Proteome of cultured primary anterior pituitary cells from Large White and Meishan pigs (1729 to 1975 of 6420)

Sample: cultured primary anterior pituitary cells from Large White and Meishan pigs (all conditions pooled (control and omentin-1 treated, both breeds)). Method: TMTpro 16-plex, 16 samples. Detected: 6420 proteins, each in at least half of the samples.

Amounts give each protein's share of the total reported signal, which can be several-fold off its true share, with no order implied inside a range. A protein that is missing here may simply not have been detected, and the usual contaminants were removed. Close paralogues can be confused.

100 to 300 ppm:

| gene | description |
| --- | --- |
| A0A8W4FBJ5 | EF-hand domain-containing protein |
| AAAS | Aladin WD repeat nucleoporin |
| ABCF1 | ATP-binding cassette sub-family F member 1 |
| ABHD10 | Abhydrolase domain containing 10, depalmitoylase |
| ACSL5 | Long-chain-fatty-acid--CoA ligase |
| ACSS1 | Acetyl-coenzyme A synthetase |
| ADPGK | ADP dependent glucokinase |
| AGO2 | Protein argonaute-2 |
| ALDH3B1 | Aldehyde dehydrogenase |
| ALDH9A1 | 4-trimethylaminobutyraldehyde dehydrogenase |
| ALG9 | Mannosyltransferase |
| ANKHD1 | Ankyrin repeat and KH domain containing 1 |
| ANLN | Anillin, actin binding protein |
| AP2S1 | AP complex subunit sigma |
| ARID1A | AT-rich interaction domain 1A |
| ARL8B | ADP-ribosylation factor-like protein 8B |
| ARPC3 | Actin-related protein 2/3 complex subunit 3 |
| ATP11A | Phospholipid-transporting ATPase |
| ATP5MJ | 6.8 kDa mitochondrial proteolipid |
| ATP6V1H | V-type proton ATPase subunit H |
| ATRN | Attractin |
| B3GAT3 | Galactosylgalactosylxylosylprotein 3-beta-glucuronosyltransferase |
| BCL2L13 | BCL2 like 13 |
| BLVRB | Biliverdin reductase B |
| CAPN5 | Calpain 5 |
| CASK | Calcium/calmodulin dependent serine protein kinase |
| CD276 | CD276 molecule |
| CDC42BPB | non-specific serine/threonine protein kinase |
| CENPF | Centromere protein F |
| CHST14 | Carbohydrate sulfotransferase |
| CIT | Citron Rho-interacting kinase |
| CLTB | Clathrin light chain |
| CNPY3 | Protein canopy homolog 3 |
| CNTN1 | Contactin-1 |
| COBLL1 | Cordon-bleu WH2 repeat protein like 1 |
| COL2A1 | Collagen alpha-1(II) chain |
| COQ5 | 2-methoxy-6-polyprenyl-1,4-benzoquinol methylase, mitochondrial |
| CORO7 | Coronin |
| COX6C | Cytochrome c oxidase subunit 6C |
| CPSF6 | Cleavage and polyadenylation specificity factor subunit 6 |
| CRK | Adapter molecule crk |
| CRKL | CRK like proto-onco, adaptor protein |
| CSRP1 | Cysteine and glycine-rich protein 1 |
| CYB5A | Cytochrome b5 |
| CYP39A1 | Cytochrome P450 family 39 subfamily A member 1 |
| CZIB | CXXC motif containing zinc binding protein |
| D2HGDH | D-2-hydroxyglutarate dehydrogenase, mitochondrial |
| DARS2 | Aspartyl-tRNA synthetase 2, mitochondrial |
| DCLK1 | non-specific serine/threonine protein kinase |
| DNAJC19 | Mitochondrial import inner membrane translocase subunit TIM14 |
| DNAJC9 | DnaJ heat shock protein family (Hsp40) member C9 |
| DNMT1 | DNA (cytosine-5)-methyltransferase |
| DRG1 | Developmentally-regulated GTP-binding protein 1 |
| DYNC1LI1 | Dynein light intermediate chain |
| ECH1 | Enoyl-CoA hydratase 1 |
| EDEM3 | alpha-1,2-Mannosidase |
| EEF1A2 | Elongation factor 1-alpha |
| EEF1E1 | Eukaryotic translation elongation factor 1 epsilon 1 |
| EHBP1 | EH domain binding protein 1 |
| EIF3F | Eukaryotic translation initiation factor 3 subunit F |
| EIF4G3 | Eukaryotic translation initiation factor 4 gamma 3 |
| EMD | Emerin |
| EPHB2 | receptor protein-tyrosine kinase |
| EPN1 | Epsin 1 |
| EXOC8 | Exocyst complex component 8 |
| FAM111B | FAM111 trypsin like peptidase B |
| FAM83H | Family with sequence similarity 83 member H |
| FCGRT | IgG receptor FcRn large subunit p51 |
| FDPS | Farnesyl pyrophosphate synthase |
| FKBP8 | peptidylprolyl isomerase |
| FNDC3A | Fibronectin type III domain containing 3A |
| FTH1 | Ferritin |
| GEMIN5 | Gem nuclear organelle associated protein 5 |
| GET3 | Guided entry of tail-anchored proteins factor 3, ATPase |
| GIGYF2 | GRB10 interacting GYF protein 2 |
| GIPC1 | GIPC PDZ domain containing family member 1 |
| GLT8D1 | Glycosyltransferase 8 domain-containing protein 1 |
| GNAI3 | Guanine nucleotide-binding protein G(i) subunit alpha-3 |
| GOLGA1 | Golgin A1 |
| GOLGA5 | Golgin subfamily A member 5 |
| GOLGA7 | Golgin subfamily A member 7 |
| GPHN | Gephyrin |
| GPS1 | G protein pathway suppressor 1 |
| GPT2 | alanine transaminase |
| HACD3 | Very-long-chain (3R)-3-hydroxyacyl-CoA dehydratase |
| HMOX1 | Heme oxygenase 1 |
| HRAS | small monomeric GTPase |
| HYI | Putative hydroxypyruvate isomerase |
| IGFBP5 | Insulin-like growth factor-binding protein 5 |
| IMPA1 | Inositol monophosphatase 1 |
| INPP5F | Inositol polyphosphate-5-phosphatase F |
| IPO9 | Importin 9 |
| ITM2B | Integral membrane protein 2B |
| KIF1A | Kinesin family member 1A |
| KIFBP | KIF-binding protein |
| KIFC3 | Kinesin-like protein |
| L2HGDH | L-2-hydroxyglutarate dehydrogenase, mitochondrial |
| LACTB2 | Endoribonuclease LACTB2 |
| LAMC3 | Laminin subunit gamma 3 |
| LAMTOR1 | Ragulator complex protein LAMTOR1 |
| LPCAT1 | Lysophosphatidylcholine acyltransferase 1 |
| LRRC40 | Leucine-rich repeat-containing protein 40 |
| LRRC47 | Leucine rich repeat containing 47 |
| MAIP1 | Matrix AAA peptidase interacting protein 1 |
| MAP7D1 | MAP7 domain containing 1 |
| MAT2A | S-adenosylmethionine synthase |
| ME3 | Malic enzyme |
| MELTF | Melanotransferrin |
| MGAT1 | Alpha-1,3-mannosyl-glycoprotein 2-beta-N-acetylglucosaminyltransferase |
| MIF | Macrophage migration inhibitory factor |
| MON2 | Protein MON2 homolog |
| MRPL10 | Large ribosomal subunit protein uL10m |
| MRPL2 | Mitochondrial ribosomal protein L2 |
| MRPL40 | Large ribosomal subunit protein mL40 |
| MRPL41 | Mitochondrial ribosomal protein L41 |
| MRPL44 | Large ribosomal subunit protein mL44 |
| MRPL46 | Large ribosomal subunit protein mL46 |
| MRPL58 | Large ribosomal subunit protein mL62 |
| MRPS15 | Small ribosomal subunit protein uS15m |
| MRPS25 | Small ribosomal subunit protein mS25 |
| MTA2 | Metastasis associated 1 family member 2 |
| MX2 | Interferon-induced GTP-binding protein Mx2 |
| NADK2 | NAD kinase 2, mitochondrial |
| NAMPT | Nicotinamide phosphoribosyltransferase |
| NDC1 | Nucleoporin NDC1 |
| NDUFA4 | Cytochrome c oxidase subunit NDUFA4 |
| NDUFA8 | NADH dehydrogenase [ubiquinone] 1 alpha subcomplex subunit 8 |
| NDUFAF4 | NADH dehydrogenase [ubiquinone] 1 alpha subcomplex assembly factor 4 |
| NDUFB11 | NADH dehydrogenase [ubiquinone] 1 beta subcomplex subunit 11, mitochondrial |
| NDUFB4 | NADH dehydrogenase [ubiquinone] 1 beta subcomplex subunit 4 |
| NFU1 | NFU1 iron-sulfur cluster scaffold homolog, mitochondrial |
| NHLRC2 | NHL repeat containing 2 |
| NID2 | Nidogen 2 |
| NME3 | Nucleoside diphosphate kinase |
| NOA1 | Nitric oxide associated 1 |
| NOP56 | Nucleolar protein 56 |
| NUDT19 | Acyl-coenzyme A diphosphatase NUDT19 |
| NUP133 | Nucleoporin 133 |
| OBSL1 | Obscurin like cytoskeletal adaptor 1 |
| OSBP | Oxysterol-binding protein |
| PARP3 | Poly [ADP-ribose] polymerase |
| PDE12 | Phosphodiesterase 12 |
| PDIA5 | protein disulfide-isomerase |
| PDP1 | [Pyruvate dehydrogenase [acetyl-transferring]]-phosphatase 1, mitochondrial |
| PDZD8 | PDZ domain containing 8 |
| PFDN2 | Prefoldin subunit 2 |
| PFKM | ATP-dependent 6-phosphofructokinase, muscle type |
| PHYH | phytanoyl-CoA dioxygenase |
| PIP4K2C | Phosphatidylinositol 5-phosphate 4-kinase type-2 gamma |
| PLD2 | Phospholipase |
| PLS1 | Plastin 1 |
| PLXND1 | Plexin D1 |
| PPP1CA | Serine/threonine-protein phosphatase |
| PPP1R13L | Protein phosphatase 1 regulatory subunit 13 like |
| PPP2CA | Serine/threonine-protein phosphatase 2A catalytic subunit alpha isoform |
| PRKAA1 | Acetyl-CoA carboxylase kinase |
| PRKAR1A | cAMP-dependent protein kinase type I-alpha regulatory subunit |
| PRPF4B | Serine/threonine-protein kinase PRP4 homolog |
| PRXL2A | Peroxiredoxin-like 2A |
| PSMA3 | Proteasome subunit alpha type |
| PSMB7 | Proteasome subunit beta type-7 |
| PSMD14 | Proteasome 26S subunit, non-ATPase 14 |
| PSMD4 | 26S proteasome non-ATPase regulatory subunit 4 |
| PTCD1 | Pentatricopeptide repeat domain 1 |
| PTGES3 | Prostaglandin E synthase 3 |
| PTMS | Parathymosin |
| PTPRG | protein-tyrosine-phosphatase |
| PUM3 | Pumilio RNA binding family member 3 |
| RABEP2 | Rab GTPase-binding effector protein 2 |
| RABGAP1 | RAB GTPase activating protein 1 |
| RB1CC1 | RB1 inducible coiled-coil 1 |
| RECQL | ATP-dependent DNA helicase |
| RELA | RELA proto-onco, NF-kB subunit |
| RHEB | GTP-binding protein Rheb |
| RHOA | Transforming protein RhoA |
| RHOG | Rho-related GTP-binding protein RhoG |
| RHOT1 | Mitochondrial Rho GTPase |
| RIDA | 2-iminobutanoate/2-iminopropanoate deaminase |
| ROCK1 | Rho-associated protein kinase |
| RPL19 | Large ribosomal subunit protein eL19 |
| RPL21 | Large ribosomal subunit protein eL21 |
| RPL26 | Large ribosomal subunit protein uL24 |
| RPL31 | Large ribosomal subunit protein eL31 |
| RPS13 | Small ribosomal subunit protein uS15 |
| RPS14 | Ribosomal protein S14 |
| RPS21 | Small ribosomal subunit protein eS21 |
| RTRAF | RNA transcription, translation and transport factor protein |
| S100A14 | Protein S100-A14 isoform X1 |
| S100A16 | Protein S100 |
| SAP18 | Histone deacetylase complex subunit SAP18 |
| SELENON | Selenoprotein N |
| SEMA3C | Semaphorin-3C |
| SEPTIN5 | Septin |
| SGTA | Small glutamine rich tetratricopeptide repeat co-chaperone alpha |
| SH3BGRL3 | SH3 domain-binding glutamic acid-rich-like protein |
| SH3BP1 | SH3 domain binding protein 1 |
| SH3GL1 | Endophilin-A2 |
| SHCBP1 | SHC SH2 domain-binding protein 1 isoform 1 |
| SLC1A5 | Amino acid transporter |
| SLC25A15 | Solute carrier family 25 member 15 |
| SLC25A46 | Solute carrier family 25 member 46 |
| SLC25A51 | Solute carrier family 25 member 51 |
| SLC44A1 | Choline transporter-like protein |
| SLC7A1 | Cationic amino acid transporter-1 |
| SMU1 | WD40 repeat-containing protein SMU1 |
| SNTB1 | Syntrophin beta 1 |
| SNW1 | SNW domain-containing protein 1 |
| SNX5 | Sorting nexin |
| SRI | Sorcin |
| STK24 | non-specific serine/threonine protein kinase |
| STK3 | Serine/threonine-protein kinase 3 |
| STX2 | Syntaxin 2 |
| STX5 | Syntaxin 5 |
| TAP2 | ABC-type antigen peptide transporter |
| TARDBP | TAR DNA-binding protein 43 |
| TGFBR2 | TGF-beta receptor type-2 |
| TIMM21 | Mitochondrial import inner membrane translocase subunit Tim21 |
| TIMM29 | Translocase of inner mitochondrial membrane 29 |
| TMED5 | Transmembrane emp24 domain-containing protein 5 |
| TMEM259 | Membralin isoform 1 |
| TMEM30B | Cell cycle control protein |
| TMEM68 | Transmembrane protein 68 |
| TMLHE | Trimethyllysine dioxygenase, mitochondrial |
| TOM1 | Target of Myb protein 1 isoform 1 |
| TOP2A | DNA topoisomerase 2-alpha |
| TRIM29 | Tripartite motif containing 29 |
| TRPV4 | Transient receptor potential cation channel subfamily V member 4 |
| TTC17 | Tetratricopeptide repeat domain 17 |
| TXLNA | Taxilin alpha |
| TXNDC12 | Thioredoxin domain-containing protein 12 |
| TXNRD1 | Thioredoxin reductase 1, cytoplasmic |
| UBA6 | Ubiquitin like modifier activating enzyme 6 |
| UBQLN1 | Ubiquilin 1 |
| UGT1A6 | UDP-glucuronosyltransferase |
| USE1 | Vesicle transport protein USE1 |
| VAPA | Vesicle-associated membrane protein-associated protein A |
| VPS45 | Vacuolar protein sorting 45 homolog |
| WFS1 | Wolframin ER transmembrane glycoprotein |
| XPOT | Exportin-T |
| XRCC5 | X-ray repair cross complementing 5 |
| XRN2 | 5-3 exoribonuclease |
| YKT6 | YKT6 v-SNARE homolog |
| YLPM1 | YLP motif containing 1 |
| YTHDF3 | YTH domain-containing family protein |
| ZC3H15 | Zinc finger CCCH domain-containing protein 15 |
| ZFYVE16 | Zinc finger FYVE domain-containing protein 16 |
| ZW10 | Centromere/kinetochore protein zw10 homolog |